## Proteins near TYK2 in human MRC-5/hTERT lung fibroblasts after 20 minutes of IFN-α2, TurboID proximity labelling

MRC-5/hTERT human lung fibroblasts expressing a TurboID-tagged TYK2 were serum-starved and treated with 1000 IU/mL IFN-α2 for 20 minutes, with biotin present for the final 15 minutes. Biotinylated proteins were pulled down with streptavidin and compared with identically treated cells expressing a cytoplasmic TurboID-GFP control that carries a nuclear export signal. TYK2 is a Janus kinase bound to IFNAR1, and together with JAK1 it phosphorylates the receptor and STAT1 and STAT2 after interferon binds.

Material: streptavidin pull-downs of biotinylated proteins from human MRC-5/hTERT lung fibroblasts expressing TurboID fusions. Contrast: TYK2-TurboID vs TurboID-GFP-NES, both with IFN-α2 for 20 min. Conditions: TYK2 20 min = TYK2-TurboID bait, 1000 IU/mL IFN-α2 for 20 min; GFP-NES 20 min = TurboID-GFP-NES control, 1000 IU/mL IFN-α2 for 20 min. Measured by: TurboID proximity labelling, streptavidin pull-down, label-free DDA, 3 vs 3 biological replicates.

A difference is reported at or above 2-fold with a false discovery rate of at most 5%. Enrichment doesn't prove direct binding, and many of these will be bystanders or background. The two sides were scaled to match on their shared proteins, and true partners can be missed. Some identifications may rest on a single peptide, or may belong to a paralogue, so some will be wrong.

Of 1169 proteins compared, 202 were enriched.

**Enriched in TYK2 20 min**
Gene,Accession,Protein name,Factor
ITGA1,P56199,Integrin alpha-1,120x
ITGA2,P17301,Integrin alpha-2,87x
ITGA3,P26006,Integrin alpha-3,75x
PPFIA1,Q13136,Liprin-alpha-1,43x
EIF4ENIF1,Q9NRA8,Eukaryotic translation initiation factor 4E transporter,41x
HLA-A,P04439,"HLA class I histocompatibility antigen, A alpha chain",36x
APC,P25054,Adenomatous polyposis coli protein,36x
PCDH18,Q9HCL0,Protocadherin-18,35x
CALCOCO1,Q9P1Z2,Calcium-binding and coiled-coil domain-containing protein 1,30x
NHS,Q6T4R5,Actin remodeling regulator NHS,29x
NAP1L1,P55209,Nucleosome assembly protein 1-like 1,28x
TCF12,Q99081,Transcription factor 12,23x
CDC42EP4,Q9H3Q1,Cdc42 effector protein 4,20x
PPP6R1,Q9UPN7,Serine/threonine-protein phosphatase 6 regulatory subunit 1,20x
CD44,P16070,CD44 antigen,19x
DSG2,Q14126,Desmoglein-2,19x
PDZRN3,Q9UPQ7,E3 ubiquitin-protein ligase PDZRN3,17x
MXRA8,Q9BRK3,Matrix remodeling-associated protein 8,17x
ZC3H14,Q6PJT7,Zinc finger CCCH domain-containing protein 14,16x
MACF1,Q9UPN3,"Microtubule-actin cross-linking factor 1, isoforms 1/2/3/4/5",16x
ARHGEF10,O15013,Rho guanine nucleotide exchange factor 10,16x
PDGFRB,P09619,Platelet-derived growth factor receptor beta,15x
NECTIN3,Q9NQS3,Nectin-3,15x
PPFIBP1,Q86W92,Liprin-beta-1,14x
NUMA1,Q14980,Nuclear mitotic apparatus protein 1,13x
MAPKAP1,Q9BPZ7,Target of rapamycin complex 2 subunit MAPKAP1,12x
ADGRA2,Q96PE1,Adhesion G protein-coupled receptor A2,12x
ERVFC1-1,P60608,Endogenous retrovirus group FC1 member 1 Env polyprotein,12x
PARP4,Q9UKK3,Protein mono-ADP-ribosyltransferase PARP4,11x
ADAR,P55265,Double-stranded RNA-specific adenosine deaminase,11x
FAM193A,P78312,Protein FAM193A,10x
MCAM,P43121,Cell surface glycoprotein MUC18,10x
ZNF281,Q9Y2X9,Zinc finger protein 281,9.6x
DICER1,Q9UPY3,Endoribonuclease Dicer,9.4x
KIAA0232,Q92628,Uncharacterized protein KIAA0232,9.4x
FMN2,Q9NZ56,Formin-2,9.3x
ZDHHC5,Q9C0B5,Palmitoyltransferase ZDHHC5,9.3x
CCDC88A,Q3V6T2,Girdin,8.9x
CRYBG1,Q9Y4K1,Beta/gamma crystallin domain-containing protein 1,8.8x
CTDSP2,O14595,Carboxy-terminal domain RNA polymerase II polypeptide A small phosphatase 2,8.7x
CDC42EP2,O14613,Cdc42 effector protein 2,8.7x
PLEKHG2,Q9H7P9,Pleckstrin homology domain-containing family G member 2,8.5x
MTCL1,Q9Y4B5,Microtubule cross-linking factor 1,8.4x
SMG7,Q92540,Nonsense-mediated mRNA decay factor SMG7,8.2x
GPATCH1,Q9BRR8,G patch domain-containing protein 1,8.2x
TNS2,Q63HR2,Tensin-2,8.1x
PRICKLE2,Q7Z3G6,Prickle-like protein 2,8.1x
GPR176,Q14439,G-protein coupled receptor 176,7.9x
CEP170B,Q9Y4F5,Centrosomal protein of 170 kDa protein B,7.9x
GAPVD1,Q14C86,GTPase-activating protein and VPS9 domain-containing protein 1,7.9x
STEAP3,Q658P3,Metalloreductase STEAP3,7.8x
RALBP1,Q15311,RalA-binding protein 1,7.7x
ITGB1,P05556,Integrin beta-1,7.5x
NFIX,Q14938,Nuclear factor 1 X-type,7.3x
SON,P18583,Protein SON,7x
EPB41L1,Q9H4G0,Band 4.1-like protein 1,6.8x
ARHGAP29,Q52LW3,Rho GTPase-activating protein 29,6.8x
PTPN13,Q12923,Tyrosine-protein phosphatase non-receptor type 13,6.7x
CDC42EP3,Q9UKI2,Cdc42 effector protein 3,6.6x
RPAP3,Q9H6T3,RNA polymerase II-associated protein 3,6.6x
PIH1D1,Q9NWS0,PIH1 domain-containing protein 1,6.4x
RICTOR,Q6R327,Rapamycin-insensitive companion of mTOR,6.4x
RINT1,Q6NUQ1,RAD50-interacting protein 1,6.4x
CSPG4,Q6UVK1,Chondroitin sulfate proteoglycan 4,6.2x
NECTIN2,Q92692,Nectin-2,6.1x
OTUD4,Q01804,OTU domain-containing protein 4,6x
SNAP23,O00161,Synaptosomal-associated protein 23,5.8x
MADD,Q8WXG6,MAP kinase-activating death domain protein,5.8x
EPB41L5,Q9HCM4,Band 4.1-like protein 5,5.6x
ZFP91,Q96JP5,E3 ubiquitin-protein ligase ZFP91,5.2x
SLC3A2,P08195,Amino acid transporter heavy chain SLC3A2,5.2x
SF3B2,Q13435,Splicing factor 3B subunit 2,5.1x
DLG5,Q8TDM6,Disks large homolog 5,4.9x
ACTN1,P12814,Alpha-actinin-1,4.8x
TBC1D31,Q96DN5,TBC1 domain family member 31,4.8x
FRMD6,Q96NE9,FERM domain-containing protein 6,4.7x
ADD3,Q9UEY8,Gamma-adducin,4.6x
APBB2,Q92870,Amyloid beta precursor protein binding family B member 2,4.4x
FLOT1,O75955,Flotillin-1,4.4x
EGFR,P00533,Epidermal growth factor receptor,4.2x
EPB41L2,O43491,Band 4.1-like protein 2,4.1x
ARHGEF28,Q8N1W1,Rho guanine nucleotide exchange factor 28,3.9x
XPR1,Q9UBH6,Solute carrier family 53 member 1,3.9x
GAPDH,P04406,Glyceraldehyde-3-phosphate dehydrogenase,3.9x
FERMT2,Q96AC1,Fermitin family homolog 2,3.7x
JCAD,Q9P266,Junctional cadherin 5-associated protein,3.6x
STAB2,Q8WWQ8,Stabilin-2,3.6x
ATP2B4,P23634,Plasma membrane calcium-transporting ATPase 4,3.4x
RFTN1,Q14699,Raftlin,3.4x
KIF13A,Q9H1H9,Kinesin-like protein KIF13A,3.4x
NAP1L4,Q99733,Nucleosome assembly protein 1-like 4,3.3x
MAGED2,Q9UNF1,Melanoma-associated antigen D2,3.3x
SRRM2,Q9UQ35,Serine/arginine repetitive matrix protein 2,3.2x
CTNND1,O60716,Catenin delta-1,3.2x
DST,Q03001,Dystonin,3.2x
PPP6R3,Q5H9R7,Serine/threonine-protein phosphatase 6 regulatory subunit 3,3.1x
BRCC3,P46736,Lys-63-specific deubiquitinase BRCC36,3.1x
ANKRD28,O15084,Serine/threonine-protein phosphatase 6 regulatory ankyrin repeat subunit A,2.9x
CAV2,P51636,Caveolin-2,2.8x
AKAP13,Q12802,A-kinase anchor protein 13,2.8x
AHNAK,Q09666,Neuroblast differentiation-associated protein AHNAK,2.7x
IFI16,Q16666,Gamma-interferon-inducible protein 16,2.7x
CEP170,Q5SW79,Centrosomal protein of 170 kDa,2.7x
CAVIN1,Q6NZI2,Caveolae-associated protein 1,2.7x
AP3D1,O14617,AP-3 complex subunit delta-1,2.6x
CAV1,Q03135,Caveolin-1,2.5x
MAP4K4,O95819,Mitogen-activated protein kinase kinase kinase kinase 4,2.5x
STAT1,P42224,Signal transducer and activator of transcription 1-alpha/beta,2.5x
PEAK1,Q9H792,Inactive tyrosine-protein kinase PEAK1,2.3x
TRIOBP,Q9H2D6,TRIO and F-actin-binding protein,2.3x
MINK1,Q8N4C8,Misshapen-like kinase 1,2.3x
RAI14,Q9P0K7,Ankycorbin,2.3x
PARD3B,Q8TEW8,Partitioning defective 3 homolog B,2.3x
SLC2A1,P11166,"Solute carrier family 2, facilitated glucose transporter member 1",2.3x
LRCH3,Q96II8,DISP complex protein LRCH3,2.3x
MAP1A,P78559,Microtubule-associated protein 1A,2.2x
CKAP4,Q07065,Cytoskeleton-associated protein 4,2.1x
SH3BP4,Q9P0V3,SH3 domain-binding protein 4,2.1x
KANK2,Q63ZY3,KN motif and ankyrin repeat domain-containing protein 2,2x
HDLBP,Q00341,Vigilin,2x

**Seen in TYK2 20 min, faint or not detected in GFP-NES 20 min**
Gene,Accession,Name,Replicates detected
TYK2,P29597,Non-receptor tyrosine-protein kinase TYK2,3/3
OSMR,Q99650,Oncostatin-M-specific receptor subunit beta,3/3
IL6ST,P40189,Interleukin-6 receptor subunit beta,3/3
ECD,O95905,Protein ecdysoneless homolog,3/3
PCDHGB5,Q9Y5G0,Protocadherin gamma-B5,3/3
EFNB1,P98172,Ephrin-B1,3/3
WWC2,Q6AWC2,Protein WWC2,3/3
NT5E,P21589,5'-nucleotidase,3/3
PAIP2,Q9BPZ3,Polyadenylate-binding protein-interacting protein 2,3/3
NCKAP5L,Q9HCH0,Nck-associated protein 5-like,3/3
JAM3,Q9BX67,Junctional adhesion molecule C,3/3
ISG15,P05161,Ubiquitin-like protein ISG15,3/3
SLC4A4,Q9Y6R1,Electrogenic sodium bicarbonate cotransporter 1,3/3
CDC42EP1,Q00587,Cdc42 effector protein 1,3/3
PCM1,Q15154,Pericentriolar material 1 protein,3/3
ITGAV,P06756,Integrin alpha-V,3/3
MCCC2,Q9HCC0,"Methylcrotonoyl-CoA carboxylase beta chain, mitochondrial",3/3
EFR3A,Q14156,Protein EFR3 homolog A,3/3
PCCB,P05166,"Propionyl-CoA carboxylase beta chain, mitochondrial",3/3
SLC38A2,Q96QD8,Sodium-coupled neutral amino acid symporter 2,3/3
FAT4,Q6V0I7,Protocadherin Fat 4,3/3
WDR20,Q8TBZ3,WD repeat-containing protein 20,3/3
LTV1,Q96GA3,Protein LTV1 homolog,3/3
ECE1,P42892,Endothelin-converting enzyme 1,3/3
CNP,P09543,"2',3'-cyclic-nucleotide 3'-phosphodiesterase",3/3
ITGA5,P08648,Integrin alpha-5,3/3
FAM171A1,Q5VUB5,Protein FAM171A1,3/3
EIF4E,P06730,Eukaryotic translation initiation factor 4E,3/3
PCDHGA10,Q9Y5H3,Protocadherin gamma-A10,3/3
IFNGR1,P15260,Interferon gamma receptor 1,3/3
ELFN2,Q5R3F8,Protein phosphatase 1 regulatory subunit 29,3/3
ZSWIM8,A7E2V4,Zinc finger SWIM domain-containing protein 8,3/3
IFT43,Q96FT9,Intraflagellar transport protein 43 homolog,3/3
SLC30A1,Q9Y6M5,Proton-coupled zinc antiporter SLC30A1,3/3
CHD6,Q8TD26,Chromodomain-helicase-DNA-binding protein 6,3/3
CD99L2,Q8TCZ2,CD99 antigen-like protein 2,3/3
MGA,Q8IWI9,MAX gene-associated protein,3/3
HIVEP2,P31629,Transcription factor HIVEP2,3/3
FNBP4,Q8N3X1,Formin-binding protein 4,3/3
CEMIP2,Q9UHN6,Cell surface hyaluronidase CEMIP2,3/3
BICRA,Q9NZM4,BRD4-interacting chromatin-remodeling complex-associated protein,3/3
WFS1,O76024,Wolframin,3/3
TASOR2,Q5VWN6,Protein TASOR 2,3/3
MTMR3,Q13615,"Phosphatidylinositol-3,5-bisphosphate 3-phosphatase MTMR3",3/3
IFITM3,Q01628,Interferon-induced transmembrane protein 3,3/3
PHACTR2,O75167,Phosphatase and actin regulator 2,3/3
ITGA6,P23229,Integrin alpha-6,3/3
PCDHGA4,Q9Y5G9,Protocadherin gamma-A4,3/3
SLC20A2,Q08357,Sodium-dependent phosphate transporter 2,3/3
RALGAPA1,Q6GYQ0,Ral GTPase-activating protein subunit alpha-1,3/3
ANKRD26,Q9UPS8,Ankyrin repeat domain-containing protein 26,3/3
VAMP3,Q15836,Vesicle-associated membrane protein 3,3/3
SCOC,Q9UIL1,Short coiled-coil protein,3/3
IL10RB,Q08334,Interleukin-10 receptor subunit beta,3/3
PHACTR4,Q8IZ21,Phosphatase and actin regulator 4,3/3
TRPM4,Q8TD43,Transient receptor potential cation channel subfamily M member 4,3/3
CSNK2A1,P68400,Casein kinase II subunit alpha,3/3
NFATC4,Q14934,"Nuclear factor of activated T-cells, cytoplasmic 4",3/3
VASN,Q6EMK4,Vasorin,3/3
DDX20,Q9UHI6,Probable ATP-dependent RNA helicase DDX20,3/3
ITGB5,P18084,Integrin beta-5,3/3
DDR2,Q16832,Discoidin domain-containing receptor 2,3/3
SLC26A2,P50443,Sulfate transporter,3/3
ADCY9,O60503,Adenylate cyclase type 9,3/3
NACAD,O15069,NAC-alpha domain-containing protein 1,3/3
MYO9A,B2RTY4,Unconventional myosin-IXa,3/3
ATF6,P18850,Cyclic AMP-dependent transcription factor ATF-6 alpha,3/3
MRC2,Q9UBG0,C-type mannose receptor 2,3/3
RPRD2,Q5VT52,Regulation of nuclear pre-mRNA domain-containing protein 2,3/3
FARP2,O94887,"FERM, ARHGEF and pleckstrin domain-containing protein 2",3/3
AHCTF1,Q8WYP5,Protein ELYS,3/3
SLC12A7,Q9Y666,Solute carrier family 12 member 7,3/3
SLITRK6,Q9H5Y7,SLIT and NTRK-like protein 6,3/3
PRKD1,Q15139,Serine/threonine-protein kinase D1,3/3
ZEB2,O60315,Zinc finger E-box-binding homeobox 2,3/3
USP34,Q70CQ2,Ubiquitin carboxyl-terminal hydrolase 34,3/3
ZDHHC8,Q9ULC8,Palmitoyltransferase ZDHHC8,3/3
LZTS2,Q9BRK4,Leucine zipper putative tumor suppressor 2,3/3
GBP1,P32455,Guanylate-binding protein 1,3/3
ARHGAP24,Q8N264,Rho GTPase-activating protein 24,3/3
NISCH,Q9Y2I1,Nischarin,3/3
GOLGA2,Q08379,Golgin subfamily A member 2,3/3

TYK2 itself and the cytokine receptor chains IL6ST and OSMR, which are known to carry Janus kinases, were detected only with the TYK2 bait. Liprin-alpha-1 (PPFIA1), APC and EIF4ENIF1 are among the most enriched non-receptor proteins. Integrins and CD44 reflect the membrane location of the bait compared with the cytosolic control.